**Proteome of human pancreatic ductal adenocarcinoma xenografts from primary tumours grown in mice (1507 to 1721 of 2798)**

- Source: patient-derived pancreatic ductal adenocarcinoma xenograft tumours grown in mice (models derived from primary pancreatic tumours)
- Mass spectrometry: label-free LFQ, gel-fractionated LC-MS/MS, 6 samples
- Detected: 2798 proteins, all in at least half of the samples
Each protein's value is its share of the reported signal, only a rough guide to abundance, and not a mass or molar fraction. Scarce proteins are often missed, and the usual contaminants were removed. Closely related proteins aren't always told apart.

{"Gene": "OAS2", "Protein id": "P29728", "Matched species": "Homo sapiens", "Abundance (ppm)": 46, "Found in": "5/6"}
{"Gene": "GALNT3", "Protein id": "Q14435", "Matched species": "Homo sapiens", "Abundance (ppm)": 46, "Found in": "6/6"}
{"Gene": "ROCK2", "Protein id": "O75116", "Matched species": "Homo sapiens", "Abundance (ppm)": 46, "Found in": "6/6"}
{"Gene": "ARPC1B", "Protein id": "O15143", "Matched species": "Homo sapiens", "Abundance (ppm)": 46, "Found in": "4/6"}
{"Gene": "CAPZA2", "Protein id": "P47755", "Matched species": "Homo sapiens", "Abundance (ppm)": 46, "Found in": "6/6"}
{"Gene": "Hyi", "Protein id": "Q8R1F5", "Matched species": "Mus musculus", "Abundance (ppm)": 46, "Found in": "6/6"}
{"Gene": "Gm2a", "Protein id": "Q60648", "Matched species": "Mus musculus", "Abundance (ppm)": 46, "Found in": "4/6"}
{"Gene": "Zyx", "Protein id": "Q62523", "Matched species": "Mus musculus", "Abundance (ppm)": 46, "Found in": "5/6"}
{"Gene": "DENR", "Protein id": "O43583", "Matched species": "Homo sapiens", "Abundance (ppm)": 46, "Found in": "6/6"}
{"Gene": "TIMP1", "Protein id": "P01033", "Matched species": "Homo sapiens", "Abundance (ppm)": 46, "Found in": "5/6"}
{"Gene": "AFG3L2", "Protein id": "Q9Y4W6", "Matched species": "Homo sapiens", "Abundance (ppm)": 46, "Found in": "6/6"}
{"Gene": "Lta4h", "Protein id": "P24527", "Matched species": "Mus musculus", "Abundance (ppm)": 46, "Found in": "6/6"}
{"Gene": "ACSS1", "Protein id": "Q9NUB1", "Matched species": "Homo sapiens", "Abundance (ppm)": 46, "Found in": "6/6"}
{"Gene": "Uqcrfs1", "Protein id": "Q9CR68", "Matched species": "Mus musculus", "Abundance (ppm)": 46, "Found in": "6/6"}
{"Gene": "Slc25a20", "Protein id": "Q9Z2Z6", "Matched species": "Mus musculus", "Abundance (ppm)": 45, "Found in": "5/6"}
{"Gene": "Aprt", "Protein id": "P08030", "Matched species": "Mus musculus", "Abundance (ppm)": 45, "Found in": "5/6"}
{"Gene": "CCDC47", "Protein id": "Q96A33", "Matched species": "Homo sapiens", "Abundance (ppm)": 45, "Found in": "6/6"}
{"Gene": "EEF1E1", "Protein id": "O43324", "Matched species": "Homo sapiens", "Abundance (ppm)": 45, "Found in": "6/6"}
{"Gene": "LAMP1", "Protein id": "P11279", "Matched species": "Homo sapiens", "Abundance (ppm)": 45, "Found in": "5/6"}
{"Gene": "Fah", "Protein id": "P35505", "Matched species": "Mus musculus", "Abundance (ppm)": 45, "Found in": "6/6"}
{"Gene": "NSDHL", "Protein id": "Q15738", "Matched species": "Homo sapiens", "Abundance (ppm)": 45, "Found in": "6/6"}
{"Gene": "MAOB", "Protein id": "P27338", "Matched species": "Homo sapiens", "Abundance (ppm)": 45, "Found in": "5/6"}
{"Gene": "NDUFB3", "Protein id": "O43676", "Matched species": "Homo sapiens", "Abundance (ppm)": 45, "Found in": "3/6"}
{"Gene": "GNPDA1", "Protein id": "P46926", "Matched species": "Homo sapiens", "Abundance (ppm)": 45, "Found in": "6/6"}
{"Gene": "LANCL1", "Protein id": "O43813", "Matched species": "Homo sapiens", "Abundance (ppm)": 45, "Found in": "5/6"}
{"Gene": "Lpp", "Protein id": "Q8BFW7", "Matched species": "Mus musculus", "Abundance (ppm)": 45, "Found in": "6/6"}
{"Gene": "SPINK1", "Protein id": "P00995", "Matched species": "Homo sapiens", "Abundance (ppm)": 45, "Found in": "3/6"}
{"Gene": "Hpcal1", "Protein id": "P62748", "Matched species": "Mus musculus", "Abundance (ppm)": 45, "Found in": "5/6"}
{"Gene": "GSTZ1", "Protein id": "O43708", "Matched species": "Homo sapiens", "Abundance (ppm)": 45, "Found in": "5/6"}
{"Gene": "NPC2", "Protein id": "P61916", "Matched species": "Homo sapiens", "Abundance (ppm)": 45, "Found in": "6/6"}
{"Gene": "NDUFA12", "Protein id": "Q9UI09", "Matched species": "Homo sapiens", "Abundance (ppm)": 44, "Found in": "5/6"}
{"Gene": "Gltp", "Protein id": "Q9JL62", "Matched species": "Mus musculus", "Abundance (ppm)": 44, "Found in": "5/6"}
{"Gene": "Sod2", "Protein id": "P09671", "Matched species": "Mus musculus", "Abundance (ppm)": 44, "Found in": "5/6"}
{"Gene": "Gnai2", "Protein id": "P08752", "Matched species": "Mus musculus", "Abundance (ppm)": 44, "Found in": "6/6"}
{"Gene": "Pdlim7", "Protein id": "Q3TJD7", "Matched species": "Mus musculus", "Abundance (ppm)": 44, "Found in": "6/6"}
{"Gene": "Cd68", "Protein id": "P31996", "Matched species": "Mus musculus", "Abundance (ppm)": 44, "Found in": "4/6"}
{"Gene": "Cope", "Protein id": "O89079", "Matched species": "Mus musculus", "Abundance (ppm)": 44, "Found in": "6/6"}
{"Gene": "Mgst1", "Protein id": "Q91VS7", "Matched species": "Mus musculus", "Abundance (ppm)": 44, "Found in": "6/6"}
{"Gene": "DDX60", "Protein id": "Q8IY21", "Matched species": "Homo sapiens", "Abundance (ppm)": 44, "Found in": "5/6"}
{"Gene": "Tpd52", "Protein id": "Q62393", "Matched species": "Mus musculus", "Abundance (ppm)": 44, "Found in": "6/6"}
{"Gene": "CPSF6", "Protein id": "Q16630", "Matched species": "Homo sapiens", "Abundance (ppm)": 43, "Found in": "6/6"}
{"Gene": "Aldh1a7", "Protein id": "O35945", "Matched species": "Mus musculus", "Abundance (ppm)": 43, "Found in": "5/6"}
{"Gene": "Erp44", "Protein id": "Q9D1Q6", "Matched species": "Mus musculus", "Abundance (ppm)": 43, "Found in": "6/6"}
{"Gene": "CES2", "Protein id": "O00748", "Matched species": "Homo sapiens", "Abundance (ppm)": 43, "Found in": "4/6"}
{"Gene": "G3BP2", "Protein id": "Q9UN86", "Matched species": "Homo sapiens", "Abundance (ppm)": 43, "Found in": "6/6"}
{"Gene": "SPRYD4", "Protein id": "Q8WW59", "Matched species": "Homo sapiens", "Abundance (ppm)": 43, "Found in": "5/6"}
{"Gene": "Plod3", "Protein id": "Q9R0E1", "Matched species": "Mus musculus", "Abundance (ppm)": 43, "Found in": "6/6"}
{"Gene": "CPT2", "Protein id": "P23786", "Matched species": "Homo sapiens", "Abundance (ppm)": 43, "Found in": "6/6"}
{"Gene": "PIP4K2C", "Protein id": "Q8TBX8", "Matched species": "Homo sapiens", "Abundance (ppm)": 43, "Found in": "6/6"}
{"Gene": "ABI1", "Protein id": "Q8IZP0", "Matched species": "Homo sapiens", "Abundance (ppm)": 43, "Found in": "6/6"}
{"Gene": "Niban2", "Protein id": "Q8R1F1", "Matched species": "Mus musculus", "Abundance (ppm)": 43, "Found in": "6/6"}
{"Gene": "Psmb10", "Protein id": "O35955", "Matched species": "Mus musculus", "Abundance (ppm)": 43, "Found in": "6/6"}
{"Gene": "Atp6v1g1", "Protein id": "Q9CR51", "Matched species": "Mus musculus", "Abundance (ppm)": 42, "Found in": "6/6"}
{"Gene": "MRPL50", "Protein id": "Q8N5N7", "Matched species": "Homo sapiens", "Abundance (ppm)": 42, "Found in": "6/6"}
{"Gene": "Rgs10", "Protein id": "Q9CQE5", "Matched species": "Mus musculus", "Abundance (ppm)": 42, "Found in": "6/6"}
{"Gene": "MCM4", "Protein id": "P33991", "Matched species": "Homo sapiens", "Abundance (ppm)": 42, "Found in": "6/6"}
{"Gene": "Atp1a1", "Protein id": "Q8VDN2", "Matched species": "Mus musculus", "Abundance (ppm)": 42, "Found in": "6/6"}
{"Gene": "SUMF2", "Protein id": "Q8NBJ7", "Matched species": "Homo sapiens", "Abundance (ppm)": 42, "Found in": "5/6"}
{"Gene": "MACF1", "Protein id": "Q9UPN3", "Matched species": "Homo sapiens", "Abundance (ppm)": 42, "Found in": "6/6"}
{"Gene": "Aco2", "Protein id": "Q99KI0", "Matched species": "Mus musculus", "Abundance (ppm)": 42, "Found in": "6/6"}
{"Gene": "Psmb8", "Protein id": "P28063", "Matched species": "Mus musculus", "Abundance (ppm)": 42, "Found in": "6/6"}
{"Gene": "MCM6", "Protein id": "Q14566", "Matched species": "Homo sapiens", "Abundance (ppm)": 42, "Found in": "6/6"}
{"Gene": "Mlec", "Protein id": "Q6ZQI3", "Matched species": "Mus musculus", "Abundance (ppm)": 42, "Found in": "6/6"}
{"Gene": "RBBP9", "Protein id": "O75884", "Matched species": "Homo sapiens", "Abundance (ppm)": 42, "Found in": "4/6"}
{"Gene": "NDUFA10", "Protein id": "O95299", "Matched species": "Homo sapiens", "Abundance (ppm)": 42, "Found in": "5/6"}
{"Gene": "Septin8", "Protein id": "Q8CHH9", "Matched species": "Mus musculus", "Abundance (ppm)": 42, "Found in": "6/6"}
{"Gene": "BAG6", "Protein id": "P46379", "Matched species": "Homo sapiens", "Abundance (ppm)": 42, "Found in": "6/6"}
{"Gene": "CNP", "Protein id": "P09543", "Matched species": "Homo sapiens", "Abundance (ppm)": 41, "Found in": "6/6"}
{"Gene": "PON2", "Protein id": "Q15165", "Matched species": "Homo sapiens", "Abundance (ppm)": 41, "Found in": "6/6"}
{"Gene": "Got1", "Protein id": "P05201", "Matched species": "Mus musculus", "Abundance (ppm)": 41, "Found in": "6/6"}
{"Gene": "Bcap31", "Protein id": "Q61335", "Matched species": "Mus musculus", "Abundance (ppm)": 41, "Found in": "6/6"}
{"Gene": "Emilin1", "Protein id": "Q99K41", "Matched species": "Mus musculus", "Abundance (ppm)": 41, "Found in": "6/6"}
{"Gene": "COMMD3", "Protein id": "Q9UBI1", "Matched species": "Homo sapiens", "Abundance (ppm)": 41, "Found in": "6/6"}
{"Gene": "Hspd1", "Protein id": "P63038", "Matched species": "Mus musculus", "Abundance (ppm)": 41, "Found in": "6/6"}
{"Gene": "Capza1", "Protein id": "P47753", "Matched species": "Mus musculus", "Abundance (ppm)": 41, "Found in": "6/6"}
{"Gene": "CDA", "Protein id": "P32320", "Matched species": "Homo sapiens", "Abundance (ppm)": 41, "Found in": "4/6"}
{"Gene": "Ptprc", "Protein id": "P06800", "Matched species": "Mus musculus", "Abundance (ppm)": 41, "Found in": "6/6"}
{"Gene": "Man2b1", "Protein id": "O09159", "Matched species": "Mus musculus", "Abundance (ppm)": 41, "Found in": "6/6"}
{"Gene": "TMED1", "Protein id": "Q13445", "Matched species": "Homo sapiens", "Abundance (ppm)": 41, "Found in": "6/6"}
{"Gene": "Fhl2", "Protein id": "O70433", "Matched species": "Mus musculus", "Abundance (ppm)": 41, "Found in": "5/6"}
{"Gene": "FAM98B", "Protein id": "Q52LJ0", "Matched species": "Homo sapiens", "Abundance (ppm)": 41, "Found in": "6/6"}
{"Gene": "TRIP6", "Protein id": "Q15654", "Matched species": "Homo sapiens", "Abundance (ppm)": 41, "Found in": "6/6"}
{"Gene": "CHTOP", "Protein id": "Q9Y3Y2", "Matched species": "Homo sapiens", "Abundance (ppm)": 41, "Found in": "6/6"}
{"Gene": "Ddx46", "Protein id": "Q569Z5", "Matched species": "Mus musculus", "Abundance (ppm)": 41, "Found in": "6/6"}
{"Gene": "Tpp1", "Protein id": "O89023", "Matched species": "Mus musculus", "Abundance (ppm)": 41, "Found in": "5/6"}
{"Gene": "CDC42BPB", "Protein id": "Q9Y5S2", "Matched species": "Homo sapiens", "Abundance (ppm)": 41, "Found in": "6/6"}
{"Gene": "Crtap", "Protein id": "Q9CYD3", "Matched species": "Mus musculus", "Abundance (ppm)": 41, "Found in": "6/6"}
{"Gene": "Ak2", "Protein id": "Q9WTP6", "Matched species": "Mus musculus", "Abundance (ppm)": 40, "Found in": "6/6"}
{"Gene": "Acaa1a", "Protein id": "Q921H8", "Matched species": "Mus musculus", "Abundance (ppm)": 40, "Found in": "6/6"}
{"Gene": "Eprs1", "Protein id": "Q8CGC7", "Matched species": "Mus musculus", "Abundance (ppm)": 40, "Found in": "6/6"}
{"Gene": "SAE1", "Protein id": "Q9UBE0", "Matched species": "Homo sapiens", "Abundance (ppm)": 40, "Found in": "6/6"}
{"Gene": "Ambp", "Protein id": "Q07456", "Matched species": "Mus musculus", "Abundance (ppm)": 40, "Found in": "6/6"}
{"Gene": "ZNF185", "Protein id": "O15231", "Matched species": "Homo sapiens", "Abundance (ppm)": 40, "Found in": "5/6"}
{"Gene": "PPIF", "Protein id": "P30405", "Matched species": "Homo sapiens", "Abundance (ppm)": 40, "Found in": "3/6"}
{"Gene": "PROM1", "Protein id": "O43490", "Matched species": "Homo sapiens", "Abundance (ppm)": 40, "Found in": "4/6"}
{"Gene": "GPS1", "Protein id": "Q13098", "Matched species": "Homo sapiens", "Abundance (ppm)": 40, "Found in": "6/6"}
{"Gene": "ALAD", "Protein id": "P13716", "Matched species": "Homo sapiens", "Abundance (ppm)": 40, "Found in": "6/6"}
{"Gene": "CTSZ", "Protein id": "Q9UBR2", "Matched species": "Homo sapiens", "Abundance (ppm)": 40, "Found in": "3/6"}
{"Gene": "PHGDH", "Protein id": "O43175", "Matched species": "Homo sapiens", "Abundance (ppm)": 40, "Found in": "3/6"}
{"Gene": "Aga", "Protein id": "Q64191", "Matched species": "Mus musculus", "Abundance (ppm)": 40, "Found in": "6/6"}
{"Gene": "CRYL1", "Protein id": "Q9Y2S2", "Matched species": "Homo sapiens", "Abundance (ppm)": 39, "Found in": "4/6"}
{"Gene": "Wasf2", "Protein id": "Q8BH43", "Matched species": "Mus musculus", "Abundance (ppm)": 39, "Found in": "6/6"}
{"Gene": "Myo1c", "Protein id": "Q9WTI7", "Matched species": "Mus musculus", "Abundance (ppm)": 39, "Found in": "6/6"}
{"Gene": "NTPCR", "Protein id": "Q9BSD7", "Matched species": "Homo sapiens", "Abundance (ppm)": 39, "Found in": "6/6"}
{"Gene": "STAT6", "Protein id": "P42226", "Matched species": "Homo sapiens", "Abundance (ppm)": 39, "Found in": "6/6"}
{"Gene": "H1-1", "Protein id": "P43275", "Matched species": "Mus musculus", "Abundance (ppm)": 39, "Found in": "6/6"}
{"Gene": "CHORDC1", "Protein id": "Q9UHD1", "Matched species": "Homo sapiens", "Abundance (ppm)": 39, "Found in": "5/6"}
{"Gene": "ALDH16A1", "Protein id": "Q8IZ83", "Matched species": "Homo sapiens", "Abundance (ppm)": 39, "Found in": "5/6"}
{"Gene": "CHDH", "Protein id": "Q8NE62", "Matched species": "Homo sapiens", "Abundance (ppm)": 39, "Found in": "4/6"}
{"Gene": "TUBA1C/TUBA4B", "Protein id": "Q9BQE3", "Matched species": "Homo sapiens", "Abundance (ppm)": 39, "Found in": "6/6"}
{"Gene": "MSLN", "Protein id": "Q13421", "Matched species": "Homo sapiens", "Abundance (ppm)": 39, "Found in": "5/6"}
{"Gene": "ATXN10", "Protein id": "Q9UBB4", "Matched species": "Homo sapiens", "Abundance (ppm)": 39, "Found in": "6/6"}
{"Gene": "BDH1", "Protein id": "Q02338", "Matched species": "Homo sapiens", "Abundance (ppm)": 39, "Found in": "5/6"}
{"Gene": "Acads", "Protein id": "Q07417", "Matched species": "Mus musculus", "Abundance (ppm)": 39, "Found in": "6/6"}
{"Gene": "PPM1G", "Protein id": "O15355", "Matched species": "Homo sapiens", "Abundance (ppm)": 39, "Found in": "6/6"}
{"Gene": "NTMT1", "Protein id": "Q9BV86", "Matched species": "Homo sapiens", "Abundance (ppm)": 39, "Found in": "6/6"}
{"Gene": "TOP2B", "Protein id": "Q02880", "Matched species": "Homo sapiens", "Abundance (ppm)": 39, "Found in": "6/6"}
{"Gene": "Lypla1", "Protein id": "P97823", "Matched species": "Mus musculus", "Abundance (ppm)": 39, "Found in": "5/6"}
{"Gene": "Ndufs4", "Protein id": "E9QPX3", "Matched species": "Mus musculus", "Abundance (ppm)": 39, "Found in": "5/6"}
{"Gene": "Dnpep", "Protein id": "Q9Z2W0", "Matched species": "Mus musculus", "Abundance (ppm)": 39, "Found in": "6/6"}
{"Gene": "Atp5mk", "Protein id": "Q78IK2", "Matched species": "Mus musculus", "Abundance (ppm)": 39, "Found in": "5/6"}
{"Gene": "KLC1", "Protein id": "Q07866", "Matched species": "Homo sapiens", "Abundance (ppm)": 39, "Found in": "6/6"}
{"Gene": "PFKM", "Protein id": "P08237", "Matched species": "Homo sapiens", "Abundance (ppm)": 39, "Found in": "4/6"}
{"Gene": "Ephx1", "Protein id": "Q9D379", "Matched species": "Mus musculus", "Abundance (ppm)": 39, "Found in": "5/6"}
{"Gene": "BCAS1", "Protein id": "O75363", "Matched species": "Homo sapiens", "Abundance (ppm)": 39, "Found in": "5/6"}
{"Gene": "U2SURP", "Protein id": "O15042", "Matched species": "Homo sapiens", "Abundance (ppm)": 39, "Found in": "6/6"}
{"Gene": "HACD2", "Protein id": "Q6Y1H2", "Matched species": "Homo sapiens", "Abundance (ppm)": 39, "Found in": "5/6"}
{"Gene": "Gna13", "Protein id": "P27601", "Matched species": "Mus musculus", "Abundance (ppm)": 38, "Found in": "6/6"}
{"Gene": "Orm1", "Protein id": "Q60590", "Matched species": "Mus musculus", "Abundance (ppm)": 38, "Found in": "5/6"}
{"Gene": "CMPK2", "Protein id": "Q5EBM0", "Matched species": "Homo sapiens", "Abundance (ppm)": 38, "Found in": "3/6"}
{"Gene": "GOLM1", "Protein id": "Q8NBJ4", "Matched species": "Homo sapiens", "Abundance (ppm)": 38, "Found in": "5/6"}
{"Gene": "Snrnp40", "Protein id": "Q6PE01", "Matched species": "Mus musculus", "Abundance (ppm)": 38, "Found in": "6/6"}
{"Gene": "SEC23IP", "Protein id": "Q9Y6Y8", "Matched species": "Homo sapiens", "Abundance (ppm)": 38, "Found in": "6/6"}
{"Gene": "CYB5R1", "Protein id": "Q9UHQ9", "Matched species": "Homo sapiens", "Abundance (ppm)": 38, "Found in": "6/6"}
{"Gene": "Flnc", "Protein id": "Q8VHX6", "Matched species": "Mus musculus", "Abundance (ppm)": 38, "Found in": "6/6"}
{"Gene": "PLXNB2", "Protein id": "O15031", "Matched species": "Homo sapiens", "Abundance (ppm)": 38, "Found in": "6/6"}
{"Gene": "SRP72", "Protein id": "O76094", "Matched species": "Homo sapiens", "Abundance (ppm)": 38, "Found in": "6/6"}
{"Gene": "Lsp1", "Protein id": "P19973", "Matched species": "Mus musculus", "Abundance (ppm)": 38, "Found in": "6/6"}
{"Gene": "PRRC1", "Protein id": "Q96M27", "Matched species": "Homo sapiens", "Abundance (ppm)": 38, "Found in": "6/6"}
{"Gene": "STX4", "Protein id": "Q12846", "Matched species": "Homo sapiens", "Abundance (ppm)": 38, "Found in": "6/6"}
{"Gene": "TMEM41B", "Protein id": "Q5BJD5", "Matched species": "Homo sapiens", "Abundance (ppm)": 38, "Found in": "6/6"}
{"Gene": "Uqcrc1", "Protein id": "Q9CZ13", "Matched species": "Mus musculus", "Abundance (ppm)": 38, "Found in": "4/6"}
{"Gene": "RSL1D1", "Protein id": "O76021", "Matched species": "Homo sapiens", "Abundance (ppm)": 38, "Found in": "4/6"}
{"Gene": "MCM3", "Protein id": "P25205", "Matched species": "Homo sapiens", "Abundance (ppm)": 38, "Found in": "5/6"}
{"Gene": "ADD3", "Protein id": "Q9UEY8", "Matched species": "Homo sapiens", "Abundance (ppm)": 37, "Found in": "6/6"}
{"Gene": "Pdxk", "Protein id": "Q8K183", "Matched species": "Mus musculus", "Abundance (ppm)": 37, "Found in": "5/6"}
{"Gene": "Hspa5", "Protein id": "P20029", "Matched species": "Mus musculus", "Abundance (ppm)": 37, "Found in": "6/6"}
{"Gene": "ITGA3", "Protein id": "P26006", "Matched species": "Homo sapiens", "Abundance (ppm)": 37, "Found in": "5/6"}
{"Gene": "RER1", "Protein id": "O15258", "Matched species": "Homo sapiens", "Abundance (ppm)": 37, "Found in": "6/6"}
{"Gene": "ZYX", "Protein id": "Q15942", "Matched species": "Homo sapiens", "Abundance (ppm)": 37, "Found in": "6/6"}
{"Gene": "MRPL58", "Protein id": "Q14197", "Matched species": "Homo sapiens", "Abundance (ppm)": 37, "Found in": "5/6"}
{"Gene": "SEC13", "Protein id": "P55735", "Matched species": "Homo sapiens", "Abundance (ppm)": 37, "Found in": "6/6"}
{"Gene": "Adi1", "Protein id": "Q99JT9", "Matched species": "Mus musculus", "Abundance (ppm)": 37, "Found in": "5/6"}
{"Gene": "Lgalsl", "Protein id": "Q8VED9", "Matched species": "Mus musculus", "Abundance (ppm)": 37, "Found in": "6/6"}
{"Gene": "Lgals3bp", "Protein id": "Q07797", "Matched species": "Mus musculus", "Abundance (ppm)": 37, "Found in": "6/6"}
{"Gene": "BCAT2", "Protein id": "O15382", "Matched species": "Homo sapiens", "Abundance (ppm)": 37, "Found in": "5/6"}
{"Gene": "Glul", "Protein id": "P15105", "Matched species": "Mus musculus", "Abundance (ppm)": 37, "Found in": "6/6"}
{"Gene": "SLC25A20", "Protein id": "O43772", "Matched species": "Homo sapiens", "Abundance (ppm)": 37, "Found in": "5/6"}
{"Gene": "CHLSN", "Protein id": "Q9BRJ6", "Matched species": "Homo sapiens", "Abundance (ppm)": 37, "Found in": "5/6"}
{"Gene": "CSK", "Protein id": "P41240", "Matched species": "Homo sapiens", "Abundance (ppm)": 37, "Found in": "6/6"}
{"Gene": "GSDMD", "Protein id": "P57764", "Matched species": "Homo sapiens", "Abundance (ppm)": 37, "Found in": "6/6"}
{"Gene": "Vps13c", "Protein id": "Q8BX70", "Matched species": "Mus musculus", "Abundance (ppm)": 37, "Found in": "6/6"}
{"Gene": "CDV3", "Protein id": "Q9UKY7", "Matched species": "Homo sapiens", "Abundance (ppm)": 37, "Found in": "6/6"}
{"Gene": "MRPL23", "Protein id": "Q16540", "Matched species": "Homo sapiens", "Abundance (ppm)": 37, "Found in": "5/6"}
{"Gene": "Scpep1", "Protein id": "Q920A5", "Matched species": "Mus musculus", "Abundance (ppm)": 36, "Found in": "5/6"}
{"Gene": "Ppa1", "Protein id": "Q9D819", "Matched species": "Mus musculus", "Abundance (ppm)": 36, "Found in": "5/6"}
{"Gene": "F11R", "Protein id": "Q9Y624", "Matched species": "Homo sapiens", "Abundance (ppm)": 36, "Found in": "5/6"}
{"Gene": "ATP5PF", "Protein id": "P18859", "Matched species": "Homo sapiens", "Abundance (ppm)": 36, "Found in": "4/6"}
{"Gene": "RDX", "Protein id": "P35241", "Matched species": "Homo sapiens", "Abundance (ppm)": 36, "Found in": "6/6"}
{"Gene": "Vdac1", "Protein id": "Q60932", "Matched species": "Mus musculus", "Abundance (ppm)": 36, "Found in": "5/6"}
{"Gene": "ETFDH", "Protein id": "Q16134", "Matched species": "Homo sapiens", "Abundance (ppm)": 36, "Found in": "6/6"}
{"Gene": "Sephs1", "Protein id": "Q8BH69", "Matched species": "Mus musculus", "Abundance (ppm)": 36, "Found in": "6/6"}
{"Gene": "EXOSC6", "Protein id": "Q5RKV6", "Matched species": "Homo sapiens", "Abundance (ppm)": 36, "Found in": "5/6"}
{"Gene": "Phpt1", "Protein id": "Q9DAK9", "Matched species": "Mus musculus", "Abundance (ppm)": 36, "Found in": "6/6"}
{"Gene": "Slc3a2", "Protein id": "P10852", "Matched species": "Mus musculus", "Abundance (ppm)": 36, "Found in": "6/6"}
{"Gene": "FEN1", "Protein id": "P39748", "Matched species": "Homo sapiens", "Abundance (ppm)": 36, "Found in": "6/6"}
{"Gene": "Sdf2l1", "Protein id": "Q9ESP1", "Matched species": "Mus musculus", "Abundance (ppm)": 36, "Found in": "5/6"}
{"Gene": "ECPAS", "Protein id": "Q5VYK3", "Matched species": "Homo sapiens", "Abundance (ppm)": 36, "Found in": "6/6"}
{"Gene": "STRN3", "Protein id": "Q13033", "Matched species": "Homo sapiens", "Abundance (ppm)": 36, "Found in": "5/6"}
{"Gene": "Appl1", "Protein id": "Q8K3H0", "Matched species": "Mus musculus", "Abundance (ppm)": 36, "Found in": "6/6"}
{"Gene": "DNAJC10", "Protein id": "Q8IXB1", "Matched species": "Homo sapiens", "Abundance (ppm)": 36, "Found in": "6/6"}
{"Gene": "Qsox1", "Protein id": "Q8BND5", "Matched species": "Mus musculus", "Abundance (ppm)": 36, "Found in": "6/6"}
{"Gene": "GOLGB1", "Protein id": "Q14789", "Matched species": "Homo sapiens", "Abundance (ppm)": 36, "Found in": "6/6"}
{"Gene": "PDCD4", "Protein id": "Q53EL6", "Matched species": "Homo sapiens", "Abundance (ppm)": 36, "Found in": "6/6"}
{"Gene": "Lrrc59", "Protein id": "Q922Q8", "Matched species": "Mus musculus", "Abundance (ppm)": 36, "Found in": "4/6"}
{"Gene": "RAE1", "Protein id": "P78406", "Matched species": "Homo sapiens", "Abundance (ppm)": 35, "Found in": "6/6"}
{"Gene": "HMGCS1", "Protein id": "Q01581", "Matched species": "Homo sapiens", "Abundance (ppm)": 35, "Found in": "6/6"}
{"Gene": "CARS1", "Protein id": "P49589", "Matched species": "Homo sapiens", "Abundance (ppm)": 35, "Found in": "6/6"}
{"Gene": "RBP1", "Protein id": "P09455", "Matched species": "Homo sapiens", "Abundance (ppm)": 35, "Found in": "3/6"}
{"Gene": "SGPL1", "Protein id": "O95470", "Matched species": "Homo sapiens", "Abundance (ppm)": 35, "Found in": "5/6"}
{"Gene": "SLC25A12", "Protein id": "O75746", "Matched species": "Homo sapiens", "Abundance (ppm)": 35, "Found in": "6/6"}
{"Gene": "MGMT", "Protein id": "P16455", "Matched species": "Homo sapiens", "Abundance (ppm)": 35, "Found in": "5/6"}
{"Gene": "NDUFB7", "Protein id": "P17568", "Matched species": "Homo sapiens", "Abundance (ppm)": 35, "Found in": "6/6"}
{"Gene": "Gatd3", "Protein id": "Q9D172", "Matched species": "Mus musculus", "Abundance (ppm)": 35, "Found in": "6/6"}
{"Gene": "Idh2", "Protein id": "P54071", "Matched species": "Mus musculus", "Abundance (ppm)": 35, "Found in": "6/6"}
{"Gene": "Cct2", "Protein id": "P80314", "Matched species": "Mus musculus", "Abundance (ppm)": 35, "Found in": "6/6"}
{"Gene": "UGT1A6", "Protein id": "P19224", "Matched species": "Homo sapiens", "Abundance (ppm)": 35, "Found in": "3/6"}
{"Gene": "VTI1B", "Protein id": "Q9UEU0", "Matched species": "Homo sapiens", "Abundance (ppm)": 35, "Found in": "5/6"}
{"Gene": "MCM7", "Protein id": "P33993", "Matched species": "Homo sapiens", "Abundance (ppm)": 35, "Found in": "6/6"}
{"Gene": "CASP3", "Protein id": "P42574", "Matched species": "Homo sapiens", "Abundance (ppm)": 35, "Found in": "5/6"}
{"Gene": "ADIRF", "Protein id": "Q15847", "Matched species": "Homo sapiens", "Abundance (ppm)": 34, "Found in": "3/6"}
{"Gene": "TOR1AIP1", "Protein id": "J3KN66", "Matched species": "Homo sapiens", "Abundance (ppm)": 34, "Found in": "6/6"}
{"Gene": "DHRS7", "Protein id": "Q9Y394", "Matched species": "Homo sapiens", "Abundance (ppm)": 34, "Found in": "6/6"}
{"Gene": "Tmx1", "Protein id": "Q8VBT0", "Matched species": "Mus musculus", "Abundance (ppm)": 34, "Found in": "6/6"}
{"Gene": "Mydgf", "Protein id": "Q9CPT4", "Matched species": "Mus musculus", "Abundance (ppm)": 34, "Found in": "5/6"}
{"Gene": "H2-Q10", "Protein id": "P01898", "Matched species": "Mus musculus", "Abundance (ppm)": 34, "Found in": "6/6"}
{"Gene": "TIMM50", "Protein id": "Q3ZCQ8", "Matched species": "Homo sapiens", "Abundance (ppm)": 34, "Found in": "6/6"}
{"Gene": "NR2C2AP", "Protein id": "Q86WQ0", "Matched species": "Homo sapiens", "Abundance (ppm)": 34, "Found in": "6/6"}
{"Gene": "TBL2", "Protein id": "Q9Y4P3", "Matched species": "Homo sapiens", "Abundance (ppm)": 34, "Found in": "6/6"}
{"Gene": "MMAB", "Protein id": "Q96EY8", "Matched species": "Homo sapiens", "Abundance (ppm)": 34, "Found in": "6/6"}
{"Gene": "Ifi30", "Protein id": "Q9ESY9", "Matched species": "Mus musculus", "Abundance (ppm)": 34, "Found in": "6/6"}
{"Gene": "Tmed5", "Protein id": "Q9CXE7", "Matched species": "Mus musculus", "Abundance (ppm)": 34, "Found in": "6/6"}
{"Gene": "MRPS34", "Protein id": "P82930", "Matched species": "Homo sapiens", "Abundance (ppm)": 34, "Found in": "6/6"}
{"Gene": "Apoc3", "Protein id": "P33622", "Matched species": "Mus musculus", "Abundance (ppm)": 34, "Found in": "4/6"}
{"Gene": "Cul3", "Protein id": "Q9JLV5", "Matched species": "Mus musculus", "Abundance (ppm)": 34, "Found in": "6/6"}